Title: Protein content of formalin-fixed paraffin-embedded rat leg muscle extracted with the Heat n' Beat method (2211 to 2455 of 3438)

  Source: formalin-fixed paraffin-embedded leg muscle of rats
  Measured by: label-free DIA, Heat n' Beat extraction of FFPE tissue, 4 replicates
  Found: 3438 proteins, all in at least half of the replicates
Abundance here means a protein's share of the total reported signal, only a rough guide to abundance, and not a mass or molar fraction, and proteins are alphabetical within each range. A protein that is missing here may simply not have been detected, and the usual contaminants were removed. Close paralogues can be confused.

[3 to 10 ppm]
Symbol	Accession	Protein name
Aars2	D3ZX08	Alanine--tRNA ligase, mitochondrial
Abca8a	D3ZCF8	ATP-binding cassette, subfamily A (ABC1), member 8a
Abraxas2	A0A8I6A074	Abraxas 2, BRISC complex subunit
Acad11	B3DMA2	Acyl-CoA dehydrogenase family member 11
Acot9	F7ETS0	Acyl-CoA thioesterase 9
Acox1	P07872	Peroxisomal acyl-coenzyme A oxidase 1
Acsf2	Q499N5	Medium-chain acyl-CoA ligase ACSF2, mitochondrial
Acss1	D3ZZN3	Acetyl-coenzyme A synthetase
Adhfe1	Q4QQW3	Hydroxyacid-oxoacid transhydrogenase, mitochondrial
Akr1c15	D3ZF77	Aldo-keto reductase family 1 member C15
Amacr	P70473	Alpha-methylacyl-CoA racemase
Ap1m1	Q32Q06	AP-1 complex subunit mu-1
Appl1	D3ZWA8	Adaptor protein, phosphotyrosine interacting with PH domain and leucine zipper 1
Arf5	P84083	ADP-ribosylation factor 5
Arhgap17	D4AAV4	Rho GTPase-activating protein 17
Armt1	Q6AYT5	Damage-control phosphatase ARMT1
Arsl	F7FE18	
Asrgl1	Q8VI04	Isoaspartyl peptidase/L-asparaginase
Atp1a4	Q64541	Sodium/potassium-transporting ATPase subunit alpha-4
Atp5if1	Q03344	ATPase inhibitor, mitochondrial
Atp6v0a1	P25286	V-type proton ATPase 116 kDa subunit a 1
Basp1	A0A8I6A304	Brain abundant, membrane attached signal protein 1
Bckdk	Q00972	Branched-chain alpha-ketoacid dehydrogenase kinase
Cbfb	A0A8I6AB92	Core-binding factor subunit beta
Ccar1	A0A8I6A183	Cell division cycle and apoptosis regulator protein 1
Ccs	A0A0G2JSZ9	Superoxide dismutase copper chaperone
Cd163	A0A0G2JVY2	Scavenger receptor cysteine-rich type 1 protein M130
Cd34	B1PLB1	CD34 antigen isoform 2
Cdh5	A0A0G2K0I6	
Cfb	G3V615	Complement factor B
Cfd	P32038	Complement factor D
Cgref1	P97586	Cell growth regulator with EF hand domain protein 1
Chmp6	A0A8I6AQ75	Charged multivesicular body protein 6
Chordc1	D4A4T9	Cysteine and histidine-rich domain-containing protein 1
Cisd2	D4AAE9	CDGSH iron sulfur domain 2
Clasp1	A0A1B0GWM1	Cytoplasmic linker associated protein 1
Clns1a	Q6P9X1	Methylosome subunit pICln
Coq5	Q4G064	2-methoxy-6-polyprenyl-1,4-benzoquinol methylase, mitochondrial
Cpne1	D4A1R8	Copine-1
Creg1	B2GUX7	Cellular repressor of E1A-stimulated genes 1
Crlf3	M0RDG7	Cytokine receptor-like factor 3
Crym	Q9QYU4	Ketimine reductase mu-crystallin
Csnk1a1	D3ZRE3	non-specific serine/threonine protein kinase
Ctnnb1	A0A0G2JT93	Catenin beta 1
Ctnnd1	A0A0G2JXM1	Catenin delta 1
Ctsc	P80067	Dipeptidyl peptidase 1
Ctsh	P00786	Pro-cathepsin H
Ctsl	P07154	Procathepsin L
Cul3	B5DF89	Cullin-3
Cyp2c23	P24470	Cytochrome P450 2C23
Dlg1	A0A0G2K1M2	Disks large homolog 1
Dnajb2	A0A8I5ZJ88	DnaJ heat shock protein family (Hsp40) member B2
Drg2	A0A8I5ZWK0	Developmentally-regulated GTP-binding protein 2
Echdc2	D3ZIL6	Enoyl CoA hydratase domain containing 2
Echdc3	Q3MIE0	Enoyl-CoA hydratase domain-containing protein 3, mitochondrial
Eif2b1	Q64270	Translation initiation factor eIF2B subunit alpha
Eif2b3	P70541	Translation initiation factor eIF2B subunit gamma
Eif2s3y	C9WPN6	Eukaryotic translation initiation factor 2 subunit 3, Y-linked
Eif4e	P63074	Eukaryotic translation initiation factor 4E
Eif4g3	A0A8I6APR0	Eukaryotic translation initiation factor 4 gamma, 3
Enah	A0A0G2K6I4	Protein enabled homolog
ENSRNOG00000065905	M0R838	
ENSRNOG00000065952	A0A8I6ALW9	
ENSRNOG00000069838	M0RCL7	
Entpd5	Q6P6S9	Ectonucleoside triphosphate diphosphohydrolase 5
Eps15	A0A8I5YC99	Epidermal growth factor receptor pathway substrate 15
Eps8	F1M3L7	Epidermal growth factor receptor kinase substrate 8
Esam	Q6AYD4	Endothelial cell-selective adhesion molecule
F2	P18292	Prothrombin
Fam114a1	A0A8I5ZXD6	Family with sequence similarity 114, member A1
Fam136a	B0BN94	Protein FAM136A
Fam234a	Q5M7W6	Protein FAM234A
Fcgrt	P13599	IgG receptor FcRn large subunit p51
Fdx1	P24483	Adrenodoxin, mitochondrial
Fkbp15	A0A8I5ZXY2	peptidylprolyl isomerase
Flii	F7F0E5	FLII, actin remodeling protein
Fubp3	A0A8I6ACQ5	Far upstream element binding protein 3
Fuca1	P17164	Tissue alpha-L-fucosidase
Fxn	M0RAK4	Frataxin, mitochondrial
Fxr2	A0A8J8YNR6	FMR1 autosomal homolog 2
Gaa	Q6P7A9	Lysosomal alpha-glucosidase
Galk1	A0A8I6ARU6	Galactokinase
Galk2	Q5XIG6	N-acetylgalactosamine kinase
Galns	Q32KJ6	N-acetylgalactosamine-6-sulfatase
Gcn1	F1LRI5	Stalled ribosome sensor GCN1
Gng12	A0A8I6GAY3	Guanine nucleotide-binding protein subunit gamma
Gnpda1	A0A8I6AB87	Glucosamine-6-phosphate isomerase
Gns	A0A8J8YF65	N-acetylglucosamine-6-sulfatase
Gtpbp4	A0A8I6A3N8	
Hbs1l	Q6AXM7	HBS1-like protein
Hcfc1	D3ZN95	Host cell factor 1
Hdhd5	A0A8I6A520	Haloacid dehalogenase-like hydrolase domain-containing 5
Hibch	Q5XIE6	3-hydroxyisobutyryl-CoA hydrolase, mitochondrial
Hnrnpll	D4A3E1	Heterogeneous nuclear ribonucleoprotein L-like
Hsd17b12	Q6P7R8	Very-long-chain 3-oxoacyl-CoA reductase
Hypk	A0A8I6A9K9	
Icam1	Q00238	Intercellular adhesion molecule 1
Icam2	Q6AXM6	Intercellular adhesion molecule 2
Igtp	A0A8I5ZSB0	Interferon gamma induced GTPase
Ipo9	D4A857	Importin 9
Itga6	A0A8I6AJE9	Integrin subunit alpha 6
Itgam	A0A0G2K4L8	Integrin subunit alpha D
Itgb2	B2RYB8	Integrin beta
Kank2	D3ZD05	KN motif and ankyrin repeat domain-containing protein 2
Kif11	A0A8I5ZY18	Kinesin-like protein KIF11
Kif1a	F1M4A4	Kinesin-like protein KIF1A
Kyat1	A0A8I6AEE2	Kynurenine--oxoglutarate transaminase 1
Lactb2	Q561R9	Endoribonuclease LACTB2
Lamp2	P17046	Lysosome-associated membrane glycoprotein 2
Lancl2	Q68FQ9	LanC-like protein 2
Lcn12	A0A8I5YC83	
Lgmn	Q9R0J8	Legumain
Lima1	F1LR10	LIM domain and actin-binding protein 1
Lims1	A0A8I5ZKY9	LIM and senescent cell antigen-like-containing domain protein
Linc00176	A0A8I6AW80	Pre-mRNA-processing factor 6
Lmod1	A0A0G2K0D3	Leiomodin-1
LOC100361008	A0A8I6A0L0	Cytochrome c oxidase subunit 5A, mitochondrial
Lsm8	B2RZB6	
Lss	P48450	Lanosterol synthase
Lyz1	P00697	Lysozyme C-1
Mad1l1	A0A8I6A596	Mitotic arrest deficient 1 like 1
Man2c1	A0A0G2JWT2	Alpha-mannosidase 2C1
Map1b	P15205	Microtubule-associated protein 1B
Map2k3	F7EXM7	mitogen-activated protein kinase kinase
Map2k4	Q4KSH6	Dual specificity mitogen-activated protein kinase kinase 4
Mcee	A0A8I5YC26	
Mfn2	Q8R500	Mitofusin-2
Mien1	A0A8I5ZRY0	Migration and invasion enhancer 1
Mlst8	A0A8I5ZL90	Target of rapamycin complex subunit LST8
Mms19	A0A8I5Y1K6	MMS19 nucleotide excision repair protein
Mogs	O88941	Mannosyl-oligosaccharide glucosidase
Mrpl46	Q5RK00	Large ribosomal subunit protein mL46
Mrps16	A0A8I5ZXC8	
Mrps22	Q0D2L2	Mitochondrial ribosomal protein S22
Mt-atp8	P11608	ATP synthase F(0) complex subunit 8
Mt-nd5	P11661	NADH-ubiquinone oxidoreductase chain 5
Mtfr2	A0A8I5Y6Z0	
Myef2	A0A0G2K402	Myelin expression factor 2
Naga	Q66H12	Alpha-N-acetylgalactosaminidase
Ncbp1	Q56A27	Nuclear cap-binding protein subunit 1
Ncstn	Q8CGU6	Nicastrin
Ndrg1	Q6JE36	Protein NDRG1
Nfs1	Q3MHT2	Cysteine desulfurase
Nherf1	Q9JJ19	Na(+)/H(+) exchange regulatory cofactor NHE-RF1
Npm3	D3ZYK9	Nucleoplasmin-3
Nras	Q04970	GTPase NRas
Nrdc	D3ZQ59	Nardilysin
Nt5c3b	Q6AYP7	7-methylguanosine phosphate-specific 5'-nucleotidase
Nubp1	Q5I0L4	Cytosolic Fe-S cluster assembly factor NUBP1
Nudt5	Q6AY63	ADP-sugar pyrophosphatase
Nup93	Q66HC5	Nuclear pore complex protein Nup93
Obsl1	D3ZZ80	Obscurin-like protein 1
Ociad1	Q5XIG4	OCIA domain-containing protein 1
Oga	Q8VIJ5	Protein O-GlcNAcase
Ogt	A0A0G2K3V4	
Otud6b	A0A1W2Q6D9	ubiquitinyl hydrolase 1
Oxsm	G3V6R7	3-oxoacyl-[acyl-carrier-protein] synthase, mitochondrial
Pafah1b2	O35264	Platelet-activating factor acetylhydrolase IB subunit alpha2
Pald1	D3ZCT5	Paladin
Parp3	A0A8J8XBZ3	Poly [ADP-ribose] polymerase
Parva	A0A8I6AF55	
Pbdc1	A0A8I6AQ18	Polysaccharide biosynthesis domain containing 1
Pcbd2	M0RCX0	Thioredoxin domain containing 15
Pdk3	B5DFI9	
Pdlim2	Q6AYD6	PDZ and LIM domain protein 2
Pecr	Q9WVK3	Peroxisomal trans-2-enoyl-CoA reductase
Pelp1	Q56B11	Proline-, glutamic acid- and leucine-rich protein 1
Pitrm1	A0A0G2K6D5	Presequence protease, mitochondrial
Polr2b	G3V8Y5	DNA-directed RNA polymerase subunit beta
Pon1	P55159	Serum paraoxonase/arylesterase 1
Ppie	A0A0G2K760	Peptidyl-prolyl cis-trans isomerase E
Ppih	A0A8I5ZMT9	
Ppp1r12a	A0A0G2JWJ0	Protein phosphatase 1 regulatory subunit
Ppp2r1b	Q4QQT4	Serine/threonine-protein phosphatase 2A 65 kDa regulatory subunit A beta isoform
Ppp3cc	A0A8I6GLU2	
Ppp6r3	D3ZBT9	Protein phosphatase 6, regulatory subunit 3
Prkacb	P68182	cAMP-dependent protein kinase catalytic subunit beta
Prpf3	A0A0G2JTI7	Pre-mRNA processing factor 3
Prpf4	D4A7J8	U4/U6 small nuclear ribonucleoprotein Prp4
Prpf8	G3V6H2	Pre-mRNA-processing-splicing factor 8
Prpsap2	O08618	Phosphoribosyl pyrophosphate synthase-associated protein 2
Prxl2a	Q6AXX6	Peroxiredoxin-like 2A
Ptbp3	Q9Z118	Polypyrimidine tract-binding protein 3
Ptma	P06302	Prothymosin alpha
Pxdn	A0A0G2JWB6	Peroxidasin
Qng1	F7FM32	Queuosine 5'-phosphate N-glycosylase/hydrolase
Rab12	P35284	Ras-related protein Rab-12
Rabl6	D3ZKQ4	RAB, member RAS oncogene family-like 6
Ralb	P36860	Ras-related protein Ral-B
Rasip1	A0A8L2QHS0	Ras-interacting protein 1
Raver1	Q5XI28	Ribonucleoprotein PTB-binding 1
Retreg3	B2GV94	Fam134c protein
Rhog	Q32PX6	Rho-related GTP-binding protein RhoG
Rock2	A0A0G2K5N6	Rho-associated protein kinase
Rraga	Q63486	Ras-related GTP-binding protein A
S100a1	P35467	Protein S100-A1
Sec23b	A0A8I5ZKS5	Protein transport protein SEC23
Sec23ip	G3V8Q8	SEC23-interacting protein
Sephs1	D3ZFY0	Selenide, water dikinase 1
Sf1	A0A8I5ZQ56	Splicing factor 1
Sf3b4	Q6AYL5	Splicing factor 3B subunit 4
Sh3gl1	O35964	Endophilin-A2
Slc27a3	D3ZJA9	long-chain-fatty-acid--CoA ligase
Slc37a4	A0A0G2JTY3	Solute carrier family 37 member 4
Slc4a1	P23562	Band 3 anion transport protein
Slco2a1	A0A0G2JV79	Solute carrier organic anion transporter family member
Slirp	D4A4W6	SRA stem-loop-interacting RNA-binding protein, mitochondrial
Smarce1	Q56A18	SWI/SNF-related matrix-associated actin-dependent regulator of chromatin subfamily E member 1
Smc1a	Q9Z1M9	Structural maintenance of chromosomes protein 1A
Snrpc	D3ZCL3	U1 small nuclear ribonucleoprotein C
Snx17	Q6AYS6	Sorting nexin-17
Spag9	A0A8I5Y1R0	Sperm associated antigen 9
Spart	E9PT90	Spartin
Sqor	B0BMT9	Sulfide:quinone oxidoreductase, mitochondrial
Srp14	A0A8I5Y6U5	Signal recognition particle 14 kDa protein
Ssb	A0A8I6ACS2	
Stat3	P52631	Signal transducer and activator of transcription 3
Stmn1	P13668	Stathmin
Strn	P70483	Striatin
Stxbp3	A0A8I6AMM9	Syntaxin binding protein 3
Tapbp	A0A8I5ZLY7	TAP binding protein
Tbcd	F1M1D5	Tubulin-specific chaperone D
Tbl2	M0RCS2	Transducin beta-like protein 2
Tial1	A0A8I6GIU6	Tia1 cytotoxic granule-associated RNA binding protein-like 1
Timm44	O35094	Mitochondrial import inner membrane translocase subunit TIM44
Tmed5	Q6QI88	LRRG00120
Tnpo1	A0A8I6AG33	Transportin-1
Tomm40	G3V8F5	Translocase of outer mitochondrial membrane 40
Tor1aip1	Q5PQX1	Torsin-1A-interacting protein 1
Trim21	D4ACF2	E3 ubiquitin-protein ligase TRIM21
Tsnax	Q9JHB5	Translin-associated protein X
Tubg1	P83888	Tubulin gamma-1 chain
Txn2	P97615	Thioredoxin, mitochondrial
Ube2b	A0A8I6ANY2	E2 ubiquitin-conjugating enzyme
Ube2g1	P62255	Ubiquitin-conjugating enzyme E2 G1
Ube2o	A0A8I6A0W6	(E3-independent) E2 ubiquitin-conjugating enzyme
Ubfd1	G3V8E4	Ubiquitin family domain containing 1
Ubqln2	D4AA63	Ubiquilin 2
Ubxn4	Q5HZY0	UBX domain-containing protein 4
Usp19	Q6J1Y9	Ubiquitin carboxyl-terminal hydrolase 19
Vps36	P0C0A2	Vacuolar protein-sorting-associated protein 36
Vps4a	F7F1Y3	vesicle-fusing ATPase
Wdr37	A0A8I6GF74	WD repeat-containing protein 37
Wnk1	Q9JIH7	Serine/threonine-protein kinase WNK1
Znrd2	D3ZG88	Zinc ribbon domain containing 2